Slc2a13 (Proton myo-inositol cotransporter), Mus musculus

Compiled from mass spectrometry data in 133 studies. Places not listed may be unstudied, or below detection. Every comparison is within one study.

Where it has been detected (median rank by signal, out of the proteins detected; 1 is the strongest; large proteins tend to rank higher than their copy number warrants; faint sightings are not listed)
- dentate gyrus; no. 1000 of 3800 (2 studies, 700 to 1400)
- hypothalamus; no. 1300 of 6200 (6 studies, 1200 to 2400)
- frontal cortex; no. 1200 of 4200 (1 study)
- suprachiasmatic nucleus; no. 820 of 1500 (1 study)
- cultured hippocampal neurons; no. 1600 of 4400 (1 study)
- thalamus; no. 2300 of 8800 (1 study)
- forebrain excitatory neurons; no. 2000 of 4700 (1 study)
- cortex; no. 2200 of 5400 (2 studies, 1700 to 2600)
- circle of Willis; no. 1900 of 4000 (1 study)
- dentate gyrus granule cell layer; no. 1900 of 3700 (1 study)
- medial prefrontal cortex; no. 1500 of 2400 (1 study)
- olfactory bulb; no. 2000 of 3600 (1 study)
- brain; no. 2500 of 5800 (32 studies, middle half 2000 to 3100)
- mixed forebrain culture; no. 1900 of 3300 (1 study)
- striatum; no. 2500 of 5400 (6 studies, 1800 to 3300)
- hippocampus; no. 2400 of 4800 (29 studies, middle half 2100 to 2800)
- cerebellum; no. 2900 of 6900 (3 studies, 2500 to 4900)
- prefrontal cortex; no. 2700 of 5600 (4 studies, 2000 to 3900)
- primary neurons; no. 3500 of 9200 (1 study)
- colon epithelial cells; no. 3000 of 6800 (1 study)
- ventral tegmental area; no. 2100 of 3200 (1 study)
- retina; no. 2900 of 5900 (2 studies, 2700 to 3000)
- cerebral cortex; no. 3000 of 5800 (10 studies, middle half 2100 to 3400)
- pancreatic islets; no. 3400 of 7200 (4 studies, 2900 to 3900)
- hippocampal neurons; no. 3700 of 8000 (1 study)
- nucleus accumbens; no. 3100 of 5400 (1 study)
- corpus callosum; no. 3000 of 5100 (2 studies, 2500 to 3600)
- midbrain; no. 3500 of 5100 (1 study)
- intestinal epithelial cells; no. 4200 of 7300 (1 study)
- cortical neurons; no. 4500 of 6900 (3 studies, 4200 to 4700)
- embryonic fibroblasts; no. 5200 of 9000 (1 study)
- liver; no. 6000 of 11000 (1 study)
- MIN6 cells; no. 5400 of 8300 (1 study)
- thoracic aorta; no. 5300 of 7900 (1 study)
- forebrain; no. 5300 of 7600 (1 study)
- kidney; no. 6200 of 11000 (1 study)
- subcutaneous adipose tissue; no. 5800 of 8700 (1 study)

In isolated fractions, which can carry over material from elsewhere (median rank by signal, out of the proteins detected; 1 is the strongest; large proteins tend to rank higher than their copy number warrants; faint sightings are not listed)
- brain, membranes; no. 920 of 4300 (2 studies, 700 to 1100)
- striatum, synaptic membranes; no. 880 of 3000 (1 study)
- brain microvessels, microvascular fragments; no. 1900 of 9100 (1 study)

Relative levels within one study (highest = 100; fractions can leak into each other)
- brain 100, liver 27, kidney 26
- brain 100, liver 22, kidney 20

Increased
- brain of C57BL/6J mice | 4 weeks vs 1 week of age | 1.9x (n=9)
- distal colon of mice | treated vs untreated | quantified only in distal colon treated (n=8)
- inguinal white adipose tissue of adult male C57BL/6J mice | high-fat diet-induced obesity vs chow-fed control | 1.7x (n=5)
- CD11b-positive microglia isolated from cerebrum of mice | APP NL-G-F knock-in vs wild type, 12 months old | 4.9x (n=3)
- synaptic membrane fraction from striatum of mice | glutamatergic neuron-specific Fbxo7 knockout vs wild type | 2.1x (n=3)

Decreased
- pancreatic islets of female mice | beta-cell Vps41 knockout vs floxed control | 2.2x (n=3)
- subcutaneous white adipose tissue of male C57BL/6J mice | cold (5 °C) vs thermoneutral (30 °C), 3 weeks | 2.1x (n=5)

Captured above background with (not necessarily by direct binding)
- anti-HA pull-downs from immortalized mouse embryonic fibroblasts | LysoTag lysosome IP vs mock IP, VPS35 D620N | quantified only in D620N lysosome IP (n=6)

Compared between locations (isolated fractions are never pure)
- Mus musculus | isolated brain endothelial cells vs full brain tissue | 10x lower (n=4)
- Mus musculus | dorsal spinal cord vs dorsal root ganglia | quantified only in Spinal cord (n=6)
- Mus musculus | kidney vs brain | 3.9x lower (n=2)
- Mus musculus | kidney vs brain | 5x lower (n=2)
- Mus musculus | liver vs brain | 3.7x lower (n=2)
- Mus musculus | liver vs brain | 4.5x lower (n=2)

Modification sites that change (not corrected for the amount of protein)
- S18 phosphorylation (Q3UHK1): cultured hippocampal neurons from mouse embryos (DIV21) | high KCl (56 mM, 5 min) vs low KCl (5.6 mM, 5 min) | 1.8x higher (n=4)
- S44 phosphorylation (Q3UHK1): cultured hippocampal neurons from mouse embryos (DIV21) | high KCl (56 mM, 5 min) vs low KCl (5.6 mM, 5 min) | 1.5x higher (n=4)
- S47 phosphorylation (Q3UHK1): hippocampus of adult male C57BL/6N mice | pilocarpine-induced status epilepticus vs mock treatment, both 4 h after, diazepam given to both | 1.4x higher (n=4)
- S629 phosphorylation (Q3UHK1): cortex of 4-6 week-old mice | TrkC D240A;D242A knock-in vs wild type | 1.5x lower (n=4)
- S629 phosphorylation (Q3UHK1): cultured hippocampal neurons from mouse embryos (DIV21) | high KCl (56 mM, 5 min) vs low KCl (5.6 mM, 5 min) | 1.6x higher (n=4)
- S629 and/or S634 phosphorylation (Q3UHK1): mouse 3T3-L1 adipocytes differentiated in culture | dexamethasone vs untreated, both insulin-stimulated | 1.6x lower (n=4)
- S629 and/or S634 phosphorylation (Q3UHK1): mouse 3T3-L1 adipocytes differentiated in culture | dexamethasone vs untreated, both unstimulated | 2x lower (n=4)
- S629 and/or S634 phosphorylation (Q3UHK1): mouse 3T3-L1 adipocytes differentiated in culture | TNF vs untreated, both unstimulated | 2.2x lower (n=4)